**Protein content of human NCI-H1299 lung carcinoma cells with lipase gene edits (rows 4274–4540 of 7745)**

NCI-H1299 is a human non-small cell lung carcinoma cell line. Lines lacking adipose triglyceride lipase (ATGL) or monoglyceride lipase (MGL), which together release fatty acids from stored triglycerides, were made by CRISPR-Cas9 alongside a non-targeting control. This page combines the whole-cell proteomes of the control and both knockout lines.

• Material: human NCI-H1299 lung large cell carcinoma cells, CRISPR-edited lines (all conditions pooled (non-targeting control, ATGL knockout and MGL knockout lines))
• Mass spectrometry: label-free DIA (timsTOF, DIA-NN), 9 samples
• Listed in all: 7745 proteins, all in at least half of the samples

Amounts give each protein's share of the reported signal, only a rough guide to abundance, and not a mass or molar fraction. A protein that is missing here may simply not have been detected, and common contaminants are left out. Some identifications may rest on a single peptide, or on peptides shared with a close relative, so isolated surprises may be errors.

4274. PCBD2 (Pterin-4-alpha-carbinolamine dehydratase 2)	24 ppm
4275. CINP (Cyclin-dependent kinase 2-interacting protein)	24 ppm
4276. LPIN1 (Phosphatidate phosphatase LPIN1)	24 ppm
4277. MAGEA12 (Melanoma-associated antigen 12)	24 ppm
4278. ZMIZ2 (Zinc finger MIZ domain-containing protein 2)	24 ppm
4279. LAMB1 (Laminin subunit beta-1)	24 ppm
4280. DDB2 (DNA damage-binding protein 2)	24 ppm
4281. DHX40 (Probable ATP-dependent RNA helicase DHX40)	24 ppm
4282. TRAPPC12 (Trafficking protein particle complex subunit 12)	24 ppm
4283. LYRM4 (LYR motif-containing protein 4)	24 ppm
4284. SMARCA2 (SWI/SNF-related matrix-associated actin-dependent regulator of chromatin subfamily A member 2)	24 ppm
4285. CYB5R4 (Cytochrome b5 reductase 4)	24 ppm
4286. SCML2 (Sex comb on midleg-like protein 2)	24 ppm
4287. POLRMT (DNA-directed RNA polymerase, mitochondrial)	24 ppm
4288. SNX11 (Sorting nexin-11)	24 ppm
4289. STXBP1 (Syntaxin-binding protein 1)	24 ppm
4290. MED10 (Mediator of RNA polymerase II transcription subunit 10)	24 ppm
4291. CHAF1A (Chromatin assembly factor 1 subunit A)	24 ppm
4292. FAM177A1 (Protein FAM177A1)	23 ppm
4293. FAM32A (Protein FAM32A)	23 ppm
4294. PXK (PX domain-containing protein kinase-like protein)	23 ppm
4295. STXBP5 (Syntaxin-binding protein 5)	23 ppm
4296. TAF6 (Transcription initiation factor TFIID subunit 6)	23 ppm
4297. SDF2L1 (Stromal cell-derived factor 2-like protein 1)	23 ppm
4298. ZNF330 (Zinc finger protein 330)	23 ppm
4299. VGF (Neurosecretory protein VGF)	23 ppm
4300. BLOC1S4 (Biogenesis of lysosome-related organelles complex 1 subunit 4)	23 ppm
4301. TTF2 (Transcription termination factor 2)	23 ppm
4302. SCAMP2 (Secretory carrier-associated membrane protein 2)	23 ppm
4303. VPS72 (Vacuolar protein sorting-associated protein 72 homolog)	23 ppm
4304. ZNF92 (Zinc finger protein 92)	23 ppm
4305. KCMF1 (E3 ubiquitin-protein ligase KCMF1)	23 ppm
4306. ITPR3 (Inositol 1,4,5-trisphosphate-gated calcium channel ITPR3)	23 ppm
4307. ELOA (Elongin-A)	23 ppm
4308. INTS15 (Integrator complex subunit 15)	23 ppm
4309. AMDHD2 (N-acetylglucosamine-6-phosphate deacetylase)	23 ppm
4310. GMIP (GEM-interacting protein)	23 ppm
4311. CIAO3 (Cytosolic iron-sulfur assembly component 3)	23 ppm
4312. UBE2W (Ubiquitin-conjugating enzyme E2 W)	23 ppm
4313. EPHB4 (Ephrin type-B receptor 4)	23 ppm
4314. VPS18 (Vacuolar protein sorting-associated protein 18 homolog)	23 ppm
4315. GLDC (Glycine dehydrogenase (decarboxylating), mitochondrial)	23 ppm
4316. PHLDA1 (Pleckstrin homology-like domain family A member 1)	23 ppm
4317. SNX15 (Sorting nexin-15)	23 ppm
4318. TRPT1 (tRNA 2'-phosphotransferase 1)	23 ppm
4319. WFIKKN2 (WAP, Kazal, immunoglobulin, Kunitz and NTR domain-containing protein 2)	23 ppm, detected in 6 of 9
4320. GLCCI1 (Glucocorticoid-induced transcript 1 protein)	23 ppm
4321. CAV2 (Caveolin-2)	23 ppm
4322. PIP4K2A (Phosphatidylinositol 5-phosphate 4-kinase type-2 alpha)	23 ppm
4323. METTL5 (rRNA N(6)-adenosine-methyltransferase METTL5)	23 ppm
4324. SESN2 (Sestrin-2)	23 ppm
4325. MLLT1 (Protein ENL)	23 ppm
4326. ATP13A3 (Polyamine-transporting ATPase 13A3)	23 ppm
4327. CRYZL1 (Quinone oxidoreductase-like protein 1)	23 ppm
4328. GOLM1 (Golgi membrane protein 1)	23 ppm
4329. VRK3 (Serine/threonine-protein kinase VRK3)	23 ppm
4330. GGCX (Vitamin K-dependent gamma-carboxylase)	23 ppm
4331. ASF1A (Histone chaperone ASF1A)	23 ppm
4332. CHD8 (Chromodomain-helicase-DNA-binding protein 8)	23 ppm
4333. BRD8 (Bromodomain-containing protein 8)	23 ppm
4334. MTCL1 (Microtubule cross-linking factor 1)	23 ppm
4335. CAPN7 (Calpain-7)	23 ppm
4336. LSM14B (Protein LSM14 homolog B)	23 ppm
4337. C15orf40 (UPF0235 protein C15orf40)	23 ppm
4338. ISG15 (Ubiquitin-like protein ISG15)	23 ppm
4339. EDC3 (Enhancer of mRNA-decapping protein 3)	23 ppm
4340. CYREN (Cell cycle regulator of non-homologous end joining)	23 ppm
4341. BIN1 (Myc box-dependent-interacting protein 1)	23 ppm
4342. UTP11 (Probable U3 small nucleolar RNA-associated protein 11)	23 ppm
4343. BCL2L12 (Bcl-2-like protein 12)	23 ppm
4344. ZZEF1 (Zinc finger ZZ-type and EF-hand domain-containing protein 1)	23 ppm
4345. COQ8A (Atypical kinase COQ8A, mitochondrial)	23 ppm
4346. ZBTB8OS (Protein archease)	23 ppm
4347. ANKRD40 (Ankyrin repeat domain-containing protein 40)	23 ppm
4348. ARMC9 (LisH domain-containing protein ARMC9)	23 ppm
4349. TRAPPC13 (Trafficking protein particle complex subunit 13)	23 ppm
4350. RGS20 (Regulator of G-protein signaling 20)	23 ppm
4351. LAMTOR3 (Ragulator complex protein LAMTOR3)	23 ppm
4352. TBPL1 (TATA box-binding protein-like 1)	23 ppm
4353. PLEKHF1 (Pleckstrin homology domain-containing family F member 1)	23 ppm, detected in 8 of 9
4354. BAD (Bcl2-associated agonist of cell death)	23 ppm
4355. STX18 (Syntaxin-18)	23 ppm
4356. ARFRP1 (ADP-ribosylation factor-related protein 1)	23 ppm
4357. NAF1 (H/ACA ribonucleoprotein complex non-core subunit NAF1)	23 ppm
4358. PTP4A2 (Protein tyrosine phosphatase type IVA 2)	23 ppm
4359. PLEKHO2 (Pleckstrin homology domain-containing family O member 2)	23 ppm
4360. ACOT8 (Acyl-coenzyme A thioesterase 8)	23 ppm
4361. SCPEP1 (Retinoid-inducible serine carboxypeptidase)	23 ppm
4362. DNAJC30 (DnaJ homolog subfamily C member 30, mitochondrial)	23 ppm
4363. KCT2 (Keratinocyte-associated transmembrane protein 2)	23 ppm
4364. CFAP36 (Cilia- and flagella-associated protein 36)	23 ppm
4365. NDUFAF7 (Protein arginine methyltransferase NDUFAF7, mitochondrial)	23 ppm
4366. COQ10B (Coenzyme Q-binding protein COQ10 homolog B, mitochondrial)	23 ppm
4367. YAF2 (YY1-associated factor 2)	23 ppm
4368. GLT8D1 (Glycosyltransferase 8 domain-containing protein 1)	23 ppm
4369. C17orf75 (Protein Njmu-R1)	23 ppm
4370. TRIM33 (E3 ubiquitin-protein ligase TRIM33)	23 ppm
4371. GPATCH1 (G patch domain-containing protein 1)	23 ppm
4372. FBXW11 (F-box/WD repeat-containing protein 11)	23 ppm
4373. GPN3 (GPN-loop GTPase 3)	23 ppm
4374. NPC1 (NPC intracellular cholesterol transporter 1)	23 ppm
4375. SIRT2 (NAD-dependent protein deacetylase sirtuin-2)	23 ppm
4376. SIVA1 (Apoptosis regulatory protein Siva)	23 ppm
4377. SATB2 (DNA-binding protein SATB2)	23 ppm
4378. CKAP2 (Cytoskeleton-associated protein 2)	23 ppm
4379. SDC1 (Syndecan-1)	23 ppm
4380. TMEM223 (Transmembrane protein 223)	23 ppm
4381. POLR2J (DNA-directed RNA polymerase II subunit RPB11-a)	23 ppm
4382. GET1 (Guided entry of tail-anchored proteins factor 1)	23 ppm
4383. CNPY3 (Protein canopy homolog 3)	23 ppm
4384. TRAPPC11 (Trafficking protein particle complex subunit 11)	23 ppm
4385. FMNL3 (Formin-like protein 3)	23 ppm
4386. FBXL12 (F-box/LRR-repeat protein 12)	23 ppm
4387. TRAFD1 (TRAF-type zinc finger domain-containing protein 1)	23 ppm
4388. LAMTOR4 (Ragulator complex protein LAMTOR4)	23 ppm
4389. ATP2B4 (Plasma membrane calcium-transporting ATPase 4)	23 ppm
4390. GGA2 (ADP-ribosylation factor-binding protein GGA2)	23 ppm
4391. RABEP2 (Rab GTPase-binding effector protein 2)	23 ppm
4392. RSRC2 (Arginine/serine-rich coiled-coil protein 2)	23 ppm
4393. AIFM2 (Ferroptosis suppressor protein 1)	23 ppm
4394. SGF29 (SAGA-associated factor 29)	23 ppm
4395. DHX8 (ATP-dependent RNA helicase DHX8)	22 ppm
4396. DOCK1 (Dedicator of cytokinesis protein 1)	22 ppm
4397. CIZ1 (Cip1-interacting zinc finger protein)	22 ppm
4398. BCL9L (B-cell CLL/lymphoma 9-like protein)	22 ppm
4399. TRPC4AP (Short transient receptor potential channel 4-associated protein)	22 ppm
4400. CDC16 (Cell division cycle protein 16 homolog)	22 ppm
4401. PAWR (PRKC apoptosis WT1 regulator protein)	22 ppm
4402. SPRYD7 (SPRY domain-containing protein 7)	22 ppm
4403. HSP90AA4P (Putative heat shock protein HSP 90-alpha A4)	22 ppm
4404. PALM2AKAP2 (PALM2-AKAP2 fusion protein)	22 ppm
4405. NHEJ1 (Non-homologous end-joining factor 1)	22 ppm
4406. TMEM230 (Transmembrane protein 230)	22 ppm
4407. DENND10 (DENN domain-containing protein 10)	22 ppm
4408. EP400 (E1A-binding protein p400)	22 ppm
4409. ADD3 (Gamma-adducin)	22 ppm
4410. TUBGCP5 (Gamma-tubulin complex component 5)	22 ppm
4411. LRRC58 (Leucine-rich repeat-containing protein 58)	22 ppm
4412. MAGEA1 (Melanoma-associated antigen 1)	22 ppm
4413. DMAC2L (ATP synthase subunit s, mitochondrial)	22 ppm
4414. CCDC88A (Girdin)	22 ppm
4415. USF2 (Upstream stimulatory factor 2)	22 ppm
4416. MAGEA10 (Melanoma-associated antigen 10)	22 ppm
4417. SLC2A3/SLC2A14 (Solute carrier family 2, facilitated glucose transporter member 3)	22 ppm
4418. TPP1 (Tripeptidyl-peptidase 1)	22 ppm
4419. RBM38 (RNA-binding protein 38)	22 ppm
4420. RFTN1 (Raftlin)	22 ppm
4421. GCC2 (GRIP and coiled-coil domain-containing protein 2)	22 ppm
4422. BRF1 (Transcription factor IIIB 90 kDa subunit)	22 ppm
4423. GINS1 (DNA replication complex GINS protein PSF1)	22 ppm
4424. KDM3A (Lysine-specific demethylase 3A)	22 ppm
4425. BOD1 (Biorientation of chromosomes in cell division protein 1)	22 ppm
4426. MECR (Enoyl-[acyl-carrier-protein] reductase, mitochondrial)	22 ppm
4427. COG4 (Conserved oligomeric Golgi complex subunit 4)	22 ppm
4428. TMEM63B (Mechanosensitive cation channel TMEM63B)	22 ppm
4429. STEAP1 (STEAP1 protein)	22 ppm
4430. GTSE1 (G2 and S phase-expressed protein 1)	22 ppm
4431. RBPJ (Recombining binding protein suppressor of hairless)	22 ppm
4432. NPTN (Neuroplastin)	22 ppm
4433. ARMH3 (Armadillo-like helical domain-containing protein 3)	22 ppm
4434. ZNF579 (Zinc finger protein 579)	22 ppm
4435. POLE (DNA polymerase epsilon catalytic subunit A)	22 ppm
4436. POLR2M (DNA-directed RNA polymerase II subunit GRINL1A, isoforms 4/5)	22 ppm
4437. FXN (Frataxin, mitochondrial)	22 ppm
4438. CBS (Cystathionine beta-synthase)	22 ppm
4439. RAVER2 (Ribonucleoprotein PTB-binding 2)	22 ppm
4440. YEATS4 (YEATS domain-containing protein 4)	22 ppm
4441. PANK2 (Pantothenate kinase 2, mitochondrial)	22 ppm
4442. KEAP1 (Kelch-like ECH-associated protein 1)	22 ppm
4443. TEX30 (Testis-expressed protein 30)	22 ppm
4444. QSOX2 (Sulfhydryl oxidase 2)	22 ppm
4445. GNB3 (Guanine nucleotide-binding protein G(I)/G(S)/G(T) subunit beta-3)	22 ppm
4446. GAN (Gigaxonin)	22 ppm
4447. NOTCH2 (Neurogenic locus notch homolog protein 2)	22 ppm
4448. SNAPC4 (snRNA-activating protein complex subunit 4)	22 ppm
4449. PANK3 (Pantothenate kinase 3)	22 ppm
4450. EEF2KMT (Protein-lysine N-methyltransferase EEF2KMT)	22 ppm
4451. FAM111B (Serine protease FAM111B)	22 ppm
4452. SAMD9 (Sterile alpha motif domain-containing protein 9)	22 ppm
4453. SCFD2 (Sec1 family domain-containing protein 2)	22 ppm
4454. MT-ND5 (NADH-ubiquinone oxidoreductase chain 5)	22 ppm
4455. LIPA (Lysosomal acid lipase/cholesteryl ester hydrolase)	22 ppm
4456. RELCH (RAB11-binding protein RELCH)	22 ppm
4457. RHBDD2 (Rhomboid domain-containing protein 2)	22 ppm
4458. CALB2 (Calretinin)	22 ppm
4459. ARL6IP6 (ADP-ribosylation factor-like protein 6-interacting protein 6)	22 ppm, detected in 6 of 9
4460. TMOD2 (Tropomodulin-2)	22 ppm
4461. BRI3BP (BRI3-binding protein)	22 ppm
4462. SZRD1 (SUZ RNA-binding domain-containing)	22 ppm
4463. DNAJC1 (DnaJ homolog subfamily C member 1)	22 ppm
4464. PRKAB1 (5'-AMP-activated protein kinase subunit beta-1)	22 ppm
4465. MANEA (Glycoprotein endo-alpha-1,2-mannosidase)	22 ppm
4466. PRSS23 (Serine protease 23)	22 ppm
4467. CETN3 (Centrin-3)	22 ppm
4468. NDC1 (Nucleoporin NDC1)	22 ppm
4469. ZNF346 (Zinc finger protein 346)	22 ppm
4470. COG1 (Conserved oligomeric Golgi complex subunit 1)	22 ppm
4471. APP (Amyloid-beta precursor protein)	22 ppm
4472. KTI12 (Protein KTI12 homolog)	22 ppm
4473. XPC (DNA repair protein complementing XP-C cells)	22 ppm
4474. NOM1 (Nucleolar MIF4G domain-containing protein 1)	22 ppm
4475. DERA (Deoxyribose-phosphate aldolase)	22 ppm
4476. ARK2N (Protein ARK2N)	22 ppm
4477. SKP2 (S-phase kinase-associated protein 2)	22 ppm
4478. SEPTIN6 (Septin-6)	22 ppm
4479. DIP2B (Disco-interacting protein 2 homolog B)	22 ppm
4480. LAT2 (Linker for activation of T-cells family member 2)	22 ppm
4481. TRMT1L (tRNA (guanine(27)-N(2))-dimethyltransferase)	22 ppm
4482. MBOAT7 (Membrane-bound acylglycerophosphatidylinositol O-acyltransferase MBOAT7)	22 ppm
4483. PIGBOS1 (Protein PIGBOS1)	22 ppm, detected in 7 of 9
4484. CEP44 (Centrosomal protein of 44 kDa)	22 ppm
4485. USP28 (Ubiquitin carboxyl-terminal hydrolase 28)	22 ppm
4486. PUS7L (Pseudouridylate synthase PUS7L)	22 ppm
4487. MBLAC1 (Metallo-beta-lactamase domain-containing protein 1)	22 ppm
4488. SYNRG (Synergin gamma)	22 ppm
4489. MED24 (Mediator of RNA polymerase II transcription subunit 24)	22 ppm
4490. NR2F2 (COUP transcription factor 2)	22 ppm
4491. FANCG (Fanconi anemia group G protein)	22 ppm
4492. RTEL1 (Regulator of telomere elongation helicase 1)	22 ppm, detected in 8 of 9
4493. DVL2 (Segment polarity protein dishevelled homolog DVL-2)	21 ppm
4494. SMC6 (Structural maintenance of chromosomes protein 6)	21 ppm
4495. TIMMDC1 (Complex I assembly factor TIMMDC1, mitochondrial)	21 ppm
4496. GPR89A/GPR89B (Golgi pH regulator A)	21 ppm
4497. MYO1E (Unconventional myosin-Ie)	21 ppm
4498. ZC2HC1A (Zinc finger C2HC domain-containing protein 1A)	21 ppm
4499. ALAD (Delta-aminolevulinic acid dehydratase)	21 ppm
4500. SERINC1 (Serine incorporator 1)	21 ppm
4501. ZMYM3 (Zinc finger MYM-type protein 3)	21 ppm
4502. TYW1 (S-adenosyl-L-methionine-dependent tRNA 4-demethylwyosine synthase TYW1)	21 ppm
4503. HAUS3 (HAUS augmin-like complex subunit 3)	21 ppm
4504. JAM3 (Junctional adhesion molecule C)	21 ppm
4505. COX11 (Cytochrome c oxidase assembly protein COX11, mitochondrial)	21 ppm
4506. RFWD3 (E3 ubiquitin-protein ligase RFWD3)	21 ppm
4507. CARD19 (Caspase recruitment domain-containing protein 19)	21 ppm
4508. INTS5 (Integrator complex subunit 5)	21 ppm
4509. ECSIT (Evolutionarily conserved signaling intermediate in Toll pathway, mitochondrial)	21 ppm
4510. MTO1 (5-taurinomethyluridine-[tRNA] synthase subunit MTO1, mitochondrial)	21 ppm
4511. DCP1A (mRNA-decapping enzyme 1A)	21 ppm
4512. BCAR3 (Breast cancer anti-estrogen resistance protein 3)	21 ppm
4513. SAMD1 (Sterile alpha motif domain-containing protein 1)	21 ppm
4514. GTF2E2 (Transcription initiation factor IIE subunit beta)	21 ppm
4515. KDM1B (Lysine-specific histone demethylase 2)	21 ppm
4516. GALNS (N-acetylgalactosamine-6-sulfatase)	21 ppm
4517. CEP290 (Centrosomal protein of 290 kDa)	21 ppm
4518. POLR3A (DNA-directed RNA polymerase III subunit RPC1)	21 ppm
4519. CNNM3 (Metal transporter CNNM3)	21 ppm
4520. MED4 (Mediator of RNA polymerase II transcription subunit 4)	21 ppm
4521. UACA (Uveal autoantigen with coiled-coil domains and ankyrin repeats)	21 ppm
4522. NUDT4 (Diphosphoinositol polyphosphate phosphohydrolase 2)	21 ppm
4523. C19orf47 (Uncharacterized protein C19orf47)	21 ppm
4524. ARID1B (AT-rich interactive domain-containing protein 1B)	21 ppm
4525. GK/GK3 (Glycerol kinase)	21 ppm
4526. GNG5 (Guanine nucleotide-binding protein G(I)/G(S)/G(O) subunit gamma-5)	21 ppm
4527. TTC5 (Tetratricopeptide repeat protein 5)	21 ppm
4528. TRIM44 (Tripartite motif-containing protein 44)	21 ppm
4529. CASP4 (Caspase-4)	21 ppm
4530. NME3 (Nucleoside diphosphate kinase 3)	21 ppm
4531. ACBD6 (Acyl-CoA-binding domain-containing protein 6)	21 ppm
4532. EZH2 (Histone-lysine N-methyltransferase EZH2)	21 ppm
4533. RBP7 (Retinoid-binding protein 7)	21 ppm
4534. KNL1 (Outer kinetochore KNL1 complex subunit KNL1)	21 ppm
4535. WDR13 (WD repeat-containing protein 13)	21 ppm
4536. ANKMY2 (Ankyrin repeat and MYND domain-containing protein 2)	21 ppm
4537. TFPI (Tissue factor pathway inhibitor)	21 ppm
4538. MEF2D (Myocyte-specific enhancer factor 2D)	21 ppm
4539. ARHGAP35 (Rho GTPase-activating protein 35)	21 ppm
4540. TAB2 (TGF-beta-activated kinase 1 and MAP3K7-binding protein 2)	21 ppm